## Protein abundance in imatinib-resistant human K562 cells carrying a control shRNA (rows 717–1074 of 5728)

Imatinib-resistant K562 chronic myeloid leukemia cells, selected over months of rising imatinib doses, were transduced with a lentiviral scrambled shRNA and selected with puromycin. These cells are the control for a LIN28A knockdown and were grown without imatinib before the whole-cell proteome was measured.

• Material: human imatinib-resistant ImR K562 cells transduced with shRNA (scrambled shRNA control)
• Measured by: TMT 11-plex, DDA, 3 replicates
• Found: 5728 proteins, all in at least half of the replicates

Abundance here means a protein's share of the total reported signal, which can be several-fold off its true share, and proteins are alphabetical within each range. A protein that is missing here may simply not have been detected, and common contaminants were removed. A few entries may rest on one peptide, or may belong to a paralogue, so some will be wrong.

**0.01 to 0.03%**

| Gene name | Protein |
| --- | --- |
| ABCF1 | ATP-binding cassette sub-family F member 1 |
| ABCF2 | ATP-binding cassette sub-family F member 2 |
| ACOT13 | Acyl-coenzyme A thioesterase 13 |
| ACTL6A | Actin-like protein 6A |
| ACTN1 | Alpha-actinin-1 |
| ACTR2 | Actin-related protein 2 |
| ACY1 | Aminoacylase-1 |
| ADK | Adenosine kinase |
| ADSL | Adenylosuccinate lyase |
| AFG3L2 | Mitochondrial inner membrane m-AAA protease component AFG3L2 |
| ALDH18A1 | Delta-1-pyrroline-5-carboxylate synthase |
| ALDH2 | Aldehyde dehydrogenase, mitochondrial |
| ANAPC7 | Anaphase-promoting complex subunit 7 |
| ANK1 | Ankyrin-1 |
| ANP32E | Acidic leucine-rich nuclear phosphoprotein 32 family member E |
| ANXA11 | Annexin A11 |
| ANXA7 | Annexin A7 |
| AP1B1 | AP-1 complex subunit beta-1 |
| AP1G1 | AP-1 complex subunit gamma-1 |
| AP2M1 | AP-2 complex subunit mu |
| AP3D1 | AP-3 complex subunit delta-1 |
| APEH | Acylamino-acid-releasing enzyme |
| APEX1 | DNA repair nuclease/redox regulator APEX1 |
| ARCN1 | Coatomer subunit delta |
| ARF4 | ADP-ribosylation factor 4 |
| ARHGEF2 | Rho guanine nucleotide exchange factor 2 |
| ARPC1B | Actin-related protein 2/3 complex subunit 1B |
| ARPC2 | Actin-related protein 2/3 complex subunit 2 |
| ARPC5 | Actin-related protein 2/3 complex subunit 5 |
| ATP2A2 | Sarcoplasmic/endoplasmic reticulum calcium ATPase 2 |
| ATP5F1D | ATP synthase F(1) complex subunit delta, mitochondrial |
| ATP5MF | ATP synthase F(0) complex subunit f, mitochondrial |
| ATP5MG | ATP synthase F(0) complex subunit g, mitochondrial |
| ATP6V1B2 | V-type proton ATPase subunit B, brain isoform |
| ATP6V1E1 | V-type proton ATPase subunit E 1 |
| ATXN10 | Ataxin-10 |
| BAG2 | BAG family molecular chaperone regulator 2 |
| BAZ1B | Tyrosine-protein kinase BAZ1B |
| BCAT1 | Branched-chain-amino-acid aminotransferase, cytosolic |
| BLVRA | Biliverdin reductase A |
| BOP1 | Ribosome biogenesis protein BOP1 |
| BRD9 | Bromodomain-containing protein 9 |
| BRIX1 | Ribosome biogenesis protein BRX1 homolog |
| BTK | Tyrosine-protein kinase BTK |
| CAD | Multifunctional protein CAD |
| CALU | Calumenin |
| CAPN2 | Calpain-2 catalytic subunit |
| CARM1 | Histone-arginine methyltransferase CARM1 |
| CARS1 | Cysteine--tRNA ligase, cytoplasmic |
| CAVIN2 | Caveolae-associated protein 2 |
| CCDC124 | Coiled-coil domain-containing protein 124 |
| CCNB1 | G2/mitotic-specific cyclin-B1 |
| CDC37 | Hsp90 co-chaperone Cdc37 |
| CDC5L | Cell division cycle 5-like protein |
| CDK11A | Cyclin-dependent kinase 11A |
| CDV3 | Protein CDV3 homolog |
| CFAP20 | Cilia- and flagella-associated protein 20 |
| CHCHD3 | MICOS complex subunit MIC19 |
| CHD4 | Chromodomain-helicase-DNA-binding protein 4 |
| CHERP | Calcium homeostasis endoplasmic reticulum protein |
| CHMP4B | Charged multivesicular body protein 4b |
| CHORDC1 | Cysteine and histidine-rich domain-containing protein 1 |
| CIAPIN1 | Anamorsin |
| CKAP5 | Cytoskeleton-associated protein 5 |
| CLEC16A | Protein CLEC16A |
| CLNS1A | Methylosome subunit pICln |
| CMPK1 | UMP-CMP kinase |
| CNDP2 | Cytosolic non-specific dipeptidase |
| CNN2 | Calponin-2 |
| COMT | Catechol O-methyltransferase |
| COPB2 | Coatomer subunit beta' |
| COPS4 | COP9 signalosome complex subunit 4 |
| COPS5 | COP9 signalosome complex subunit 5 |
| COPZ1 | Coatomer subunit zeta-1 |
| CORO1B | Coronin-1B |
| CPNE3 | Copine-3 |
| CPSF7 | Cleavage and polyadenylation specificity factor subunit 7 |
| CSNK2A1 | Casein kinase II subunit alpha |
| CSRP1 | Cysteine and glycine-rich protein 1 |
| CTNNBL1 | Beta-catenin-like protein 1 |
| CTNND1 | Catenin delta-1 |
| CTPS1 | CTP synthase 1 |
| CTSC | Dipeptidyl peptidase 1 |
| CTSD | Cathepsin D |
| CTTN | Src substrate cortactin |
| DCTN2 | Dynactin subunit 2 |
| DCXR | L-xylulose reductase |
| DDX19A | ATP-dependent RNA helicase DDX19A |
| DDX20 | Probable ATP-dependent RNA helicase DDX20 |
| DECR1 | 2,4-dienoyl-CoA reductase [(3E)-enoyl-CoA-producing], mitochondrial |
| DFFA | DNA fragmentation factor subunit alpha |
| DNAJA1 | DnaJ homolog subfamily A member 1 |
| DNM1L | Dynamin-1-like protein |
| DNM2 | Dynamin-2 |
| DNMT1 | DNA (cytosine-5)-methyltransferase 1 |
| DNPH1 | 5-hydroxymethyl-dUMP N-hydrolase |
| DNTTIP2 | Deoxynucleotidyltransferase terminal-interacting protein 2 |
| DPM1 | Dolichol-phosphate mannosyltransferase subunit 1 |
| DPP3 | Dipeptidyl peptidase 3 |
| DVL3 | Segment polarity protein dishevelled homolog DVL-3 |
| DYNC1LI1 | Cytoplasmic dynein 1 light intermediate chain 1 |
| DYNLL2 | Dynein light chain 2, cytoplasmic |
| ECHS1 | Enoyl-CoA hydratase, mitochondrial |
| ECI1 | Enoyl-CoA delta isomerase 1, mitochondrial |
| EFHD2 | EF-hand domain-containing protein D2 |
| EHD1 | EH domain-containing protein 1 |
| EIF2A | Eukaryotic translation initiation factor 2A |
| EIF3M | Eukaryotic translation initiation factor 3 subunit M |
| EIF4A2 | Eukaryotic initiation factor 4A-II |
| EIF5B | Eukaryotic translation initiation factor 5B |
| EIF6 | Eukaryotic translation initiation factor 6 |
| ERH | Enhancer of rudimentary homolog |
| FAH | Fumarylacetoacetase |
| FDXR | NADPH:adrenodoxin oxidoreductase, mitochondrial |
| FHL3 | Four and a half LIM domains protein 3 |
| FKBP3 | Peptidyl-prolyl cis-trans isomerase FKBP3 |
| FKBP5 | Peptidyl-prolyl cis-trans isomerase FKBP5 |
| FLNB | Filamin-B |
| FTSJ3 | pre-rRNA 2'-O-ribose RNA methyltransferase FTSJ3 |
| FUBP3 | Far upstream element-binding protein 3 |
| GEMIN5 | Gem-associated protein 5 |
| GFPT1 | Glutamine--fructose-6-phosphate aminotransferase [isomerizing] 1 |
| GLRX3 | Glutaredoxin-3 |
| GLUD1 | Glutamate dehydrogenase 1, mitochondrial |
| GNAI3 | Guanine nucleotide-binding protein G(i) subunit alpha-3 |
| GNB1 | Guanine nucleotide-binding protein G(I)/G(S)/G(T) subunit beta-1 |
| GRB2 | Growth factor receptor-bound protein 2 |
| GRHPR | Glyoxylate reductase/hydroxypyruvate reductase |
| H1-10 | Histone H1.10 |
| H2AX | Histone H2AX |
| HCCS | Holocytochrome c-type synthase |
| HDLBP | Vigilin |
| HEATR1 | HEAT repeat-containing protein 1 |
| HEMGN | Hemogen |
| HIBCH | 3-hydroxyisobutyryl-CoA hydrolase, mitochondrial |
| HK1 | Hexokinase-1 |
| HM13 | Signal peptide peptidase |
| HNRNPCL3 | Heterogeneous nuclear ribonucleoprotein C-like 3 |
| HNRNPUL1 | Heterogeneous nuclear ribonucleoprotein U-like protein 1 |
| HPGD | 15-hydroxyprostaglandin dehydrogenase [NAD(+)] |
| HSD17B4 | Peroxisomal multifunctional enzyme type 2 |
| HSPA4L | Heat shock 70 kDa protein 4L |
| HUWE1 | E3 ubiquitin-protein ligase HUWE1 |
| IDH1 | Isocitrate dehydrogenase [NADP] cytoplasmic |
| IDH2 | Isocitrate dehydrogenase [NADP], mitochondrial |
| IPO9 | Importin-9 |
| IQGAP1 | Ras GTPase-activating-like protein IQGAP1 |
| ITPA | Inosine triphosphate pyrophosphatase |
| KIF5B | Kinesin-1 heavy chain |
| KPNA4 | Importin subunit alpha-3 |
| LETM1 | Mitochondrial proton/calcium exchanger protein |
| LMAN1 | Protein ERGIC-53 |
| LRRC47 | Leucine-rich repeat-containing protein 47 |
| LSM2 | U6 snRNA-associated Sm-like protein LSm2 |
| LSM6 | U6 snRNA-associated Sm-like protein LSm6 |
| LSM7 | U6 snRNA-associated Sm-like protein LSm7 |
| LUC7L3 | Luc7-like protein 3 |
| MAD2L1 | Mitotic spindle assembly checkpoint protein MAD2A |
| MAP2K2 | Dual specificity mitogen-activated protein kinase kinase 2 |
| MAPK14 | Mitogen-activated protein kinase 14 |
| MRPL11 | Large ribosomal subunit protein uL11m |
| MRPL15 | Large ribosomal subunit protein uL15m |
| MRPL19 | Large ribosomal subunit protein bL19m |
| MRPS16 | Small ribosomal subunit protein bS16m |
| MRPS23 | Small ribosomal subunit protein mS23 |
| MRPS27 | Small ribosomal subunit protein mS27 |
| MSH2 | DNA mismatch repair protein Msh2 |
| MSH6 | DNA mismatch repair protein Msh6 |
| MT-CO2 | Cytochrome c oxidase subunit 2 |
| MTA2 | Metastasis-associated protein MTA2 |
| MTHFD1 | C-1-tetrahydrofolate synthase, cytoplasmic |
| MYDGF | Myeloid-derived growth factor |
| MYL4 | Myosin light chain 4 |
| MYO1C | Unconventional myosin-Ic |
| NAA50 | N-alpha-acetyltransferase 50 |
| NDUFS2 | NADH dehydrogenase [ubiquinone] iron-sulfur protein 2, mitochondrial |
| NHP2 | H/ACA ribonucleoprotein complex subunit 2 |
| NMD3 | 60S ribosomal export protein NMD3 |
| NME7 | Nucleoside diphosphate kinase homolog 7 |
| NNT | NAD(P) transhydrogenase, mitochondrial |
| NOC2L | Nucleolar complex protein 2 homolog |
| NPEPPS | Puromycin-sensitive aminopeptidase |
| NSDHL | Sterol-4-alpha-carboxylate 3-dehydrogenase, decarboxylating |
| NSFL1C | NSFL1 cofactor p47 |
| NSUN2 | RNA cytosine C(5)-methyltransferase NSUN2 |
| NUDT4B | Diphosphoinositol polyphosphate phosphohydrolase NUDT4B |
| NUDT5 | ADP-sugar pyrophosphatase |
| NUMA1 | Nuclear mitotic apparatus protein 1 |
| NUP107 | Nuclear pore complex protein Nup107 |
| NUP133 | Nuclear pore complex protein Nup133 |
| NUP155 | Nuclear pore complex protein Nup155 |
| NUP205 | Nuclear pore complex protein Nup205 |
| NUP214 | Nuclear pore complex protein Nup214 |
| NUP62 | Nuclear pore glycoprotein p62 |
| PAFAH1B3 | Platelet-activating factor acetylhydrolase IB subunit alpha1 |
| PAK2 | Serine/threonine-protein kinase PAK 2 |
| PCBP1 | Poly(rC)-binding protein 1 |
| PCM1 | Pericentriolar material 1 protein |
| PDAP1 | 28 kDa heat- and acid-stable phosphoprotein |
| PDCD6 | Programmed cell death protein 6 |
| PDHA1 | Pyruvate dehydrogenase E1 component subunit alpha, somatic form, mitochondrial |
| PDHB | Pyruvate dehydrogenase E1 component subunit beta, mitochondrial |
| PDLIM1 | PDZ and LIM domain protein 1 |
| PDLIM5 | PDZ and LIM domain protein 5 |
| PDLIM7 | PDZ and LIM domain protein 7 |
| PES1 | Pescadillo homolog |
| PFKP | ATP-dependent 6-phosphofructokinase, platelet type |
| PGM2 | Phosphopentomutase |
| PHF6 | PHD finger protein 6 |
| PICALM | Phosphatidylinositol-binding clathrin assembly protein |
| PITHD1 | PITH domain-containing protein 1 |
| PITPNA | Phosphatidylinositol transfer protein alpha isoform |
| PLEC | Plectin |
| PNN | Pinin |
| PNO1 | RNA-binding protein PNO1 |
| PPAT | Amidophosphoribosyltransferase |
| PPHLN1 | Periphilin-1 |
| PPIH | Peptidyl-prolyl cis-trans isomerase H |
| PPM1F | Protein phosphatase 1F |
| PPM1G | Protein phosphatase 1G |
| PPME1 | Protein phosphatase methylesterase 1 |
| PPP2CA | Serine/threonine-protein phosphatase 2A catalytic subunit alpha isoform |
| PRAME | Melanoma antigen preferentially expressed in tumors |
| PREB | Guanine nucleotide-exchange factor SEC12 |
| PRPF40A | Pre-mRNA-processing factor 40 homolog A |
| PRPF6 | Pre-mRNA-processing factor 6 |
| PSIP1 | PC4 and SFRS1-interacting protein |
| PSMB4 | Proteasome subunit beta type-4 |
| PSMD12 | 26S proteasome non-ATPase regulatory subunit 12 |
| PSME1 | Proteasome activator complex subunit 1 |
| PSME2 | Proteasome activator complex subunit 2 |
| PSMG1 | Proteasome assembly chaperone 1 |
| PSMG2 | Proteasome assembly chaperone 2 |
| PSPC1 | Paraspeckle component 1 |
| PTPN1 | Tyrosine-protein phosphatase non-receptor type 1 |
| PYCR1 | Pyrroline-5-carboxylate reductase 1, mitochondrial |
| QARS1 | Glutamine--tRNA ligase |
| R3HCC1 | R3H and coiled-coil domain-containing protein 1 |
| RBM17 | Splicing factor 45 |
| RBM28 | RNA-binding protein 28 |
| RBM3 | RNA-binding protein 3 |
| RCC1 | Regulator of chromosome condensation |
| RDH14 | Retinol dehydrogenase 14 |
| RDX | Radixin |
| REXO2 | Oligoribonuclease, mitochondrial |
| RFC2 | Replication factor C subunit 2 |
| RHEB | GTP-binding protein Rheb |
| RHOA | Transforming protein RhoA |
| RHOG | Rho-related GTP-binding protein RhoG |
| RNH1 | Ribonuclease inhibitor |
| RNPEP | Aminopeptidase B |
| RO60 | RNA-binding protein RO60 |
| RPLP1 | Large ribosomal subunit protein P1 |
| RPP38 | Ribonuclease P protein subunit p38 |
| RPS21 | Small ribosomal subunit protein eS21 |
| RPS27 | Small ribosomal subunit protein eS27 |
| RPS6KA3 | Ribosomal protein S6 kinase alpha-3 |
| RRM2 | Ribonucleoside-diphosphate reductase subunit M2 |
| RRP12 | RRP12-like protein |
| RRP15 | RRP15-like protein |
| RRS1 | Ribosome biogenesis regulatory protein homolog |
| RTCB | RNA-splicing ligase RtcB homolog |
| RTN4 | Reticulon-4 |
| S100A6 | Protein S100-A6 |
| SACM1L | Phosphatidylinositol-3-phosphatase SAC1 |
| SARNP | SAP domain-containing ribonucleoprotein |
| SDHB | Succinate dehydrogenase [ubiquinone] iron-sulfur subunit, mitochondrial |
| SEC11A | Signal peptidase complex catalytic subunit SEC11A |
| SEC22B | Vesicle-trafficking protein SEC22b |
| SEC24C | Protein transport protein Sec24C |
| SEC31A | Protein transport protein Sec31A |
| SEPTIN2 | Septin-2 |
| SEPTIN7 | Septin-7 |
| SEPTIN9 | Septin-9 |
| SF3A1 | Splicing factor 3A subunit 1 |
| SF3A3 | Splicing factor 3A subunit 3 |
| SFXN1 | Sideroflexin-1 |
| SH3BGRL3 | SH3 domain-binding glutamic acid-rich-like protein 3 |
| SLC25A13 | Electrogenic aspartate/glutamate antiporter SLC25A13, mitochondrial |
| SLC25A4 | ADP/ATP translocase 1 |
| SLC25A6 | ADP/ATP translocase 3 |
| SLC2A1 | Solute carrier family 2, facilitated glucose transporter member 1 |
| SLC38A2 | Sodium-coupled neutral amino acid symporter 2 |
| SMARCA5 | SWI/SNF-related matrix-associated actin-dependent regulator of chromatin subfamily A member 5 |
| SMARCC1 | SWI/SNF complex subunit SMARCC1 |
| SMC3 | Structural maintenance of chromosomes protein 3 |
| SMC4 | Structural maintenance of chromosomes protein 4 |
| SMCHD1 | Structural maintenance of chromosomes flexible hinge domain-containing protein 1 |
| SMS | Spermine synthase |
| SMYD5 | Protein-lysine N-trimethyltransferase SMYD5 |
| SNAP29 | Synaptosomal-associated protein 29 |
| SNCA | Alpha-synuclein |
| SNRPA1 | U2 small nuclear ribonucleoprotein A' |
| SNRPB | Small nuclear ribonucleoprotein-associated proteins B and B' |
| SNRPC | U1 small nuclear ribonucleoprotein C |
| SNRPE | Small nuclear ribonucleoprotein E |
| SPCS2 | Signal peptidase complex subunit 2 |
| SPN | Leukosialin |
| SRP68 | Signal recognition particle subunit SRP68 |
| SRP72 | Signal recognition particle subunit SRP72 |
| SRPK1 | SRSF protein kinase 1 |
| SRPRA | Signal recognition particle receptor subunit alpha |
| SRPRB | Signal recognition particle receptor subunit beta |
| SRRT | Serrate RNA effector molecule homolog |
| SRSF9 | Serine/arginine-rich splicing factor 9 |
| SSR4 | Translocon-associated protein subunit delta |
| STAT5A | Signal transducer and activator of transcription 5A |
| STAU1 | Double-stranded RNA-binding protein Staufen homolog 1 |
| STOM | Stomatin |
| SUMO1 | Small ubiquitin-related modifier 1 |
| SYAP1 | Synapse-associated protein 1 |
| TARDBP | TAR DNA-binding protein 43 |
| TBCE | Tubulin-specific chaperone E |
| TBRG4 | FAST kinase domain-containing protein 4 |
| TCERG1 | Transcription elongation regulator 1 |
| TECR | Very-long-chain enoyl-CoA reductase |
| THOP1 | Thimet oligopeptidase |
| THRAP3 | Thyroid hormone receptor-associated protein 3 |
| THUMPD1 | THUMP domain-containing protein 1 |
| TIMM44 | Mitochondrial import inner membrane translocase subunit TIM44 |
| TK1 | Thymidine kinase, cytosolic |
| TMA7 | Translation machinery-associated protein 7 |
| TMCO1 | Calcium load-activated calcium channel |
| TMED9 | Transmembrane emp24 domain-containing protein 9 |
| TNIK | TRAF2 and NCK-interacting protein kinase |
| TNPO1 | Transportin-1 |
| TNPO3 | Transportin-3 |
| TOMM20 | Mitochondrial import receptor subunit TOM20 homolog |
| TOMM70 | Mitochondrial import receptor subunit TOM70 |
| TPR | Nucleoprotein TPR |
| TPT1 | Translationally-controlled tumor protein |
| TRIM25 | E3 ubiquitin/ISG15 ligase TRIM25 |
| TRIP13 | Pachytene checkpoint protein 2 homolog |
| TSG101 | Tumor susceptibility gene 101 protein |
| TXNL1 | Thioredoxin-like protein 1 |
| TXNRD1 | Thioredoxin reductase 1, cytoplasmic |
| UBAP2L | Ubiquitin-associated protein 2-like |
| UBE2D2 | Ubiquitin-conjugating enzyme E2 D2 |
| UBLCP1 | Ubiquitin-like domain-containing CTD phosphatase 1 |
| UFD1 | Ubiquitin recognition factor in ER-associated degradation protein 1 |
| UMPS | Uridine 5'-monophosphate synthase |
| UPF1 | Regulator of nonsense transcripts 1 |
| UQCRFS1 | Cytochrome b-c1 complex subunit Rieske, mitochondrial |
| UROD | Uroporphyrinogen decarboxylase |
| USO1 | General vesicular transport factor p115 |
| USP15 | Ubiquitin carboxyl-terminal hydrolase 15 |
| USP5 | Ubiquitin carboxyl-terminal hydrolase 5 |
| VPS26A | Vacuolar protein sorting-associated protein 26A |
| WDR12 | Ribosome biogenesis protein WDR12 |
| WDR36 | WD repeat-containing protein 36 |
| WDR77 | Methylosome protein WDR77 |
| WDR82 | WD repeat-containing protein 82 |
| XPNPEP1 | Xaa-Pro aminopeptidase 1 |
| XPO7 | Exportin-7 |
| YBX1 | Y-box-binding protein 1 |
| YKT6 | Synaptobrevin homolog YKT6 |
| YOD1 | Ubiquitin thioesterase OTU1 |
| YWHAQ | 14-3-3 protein theta |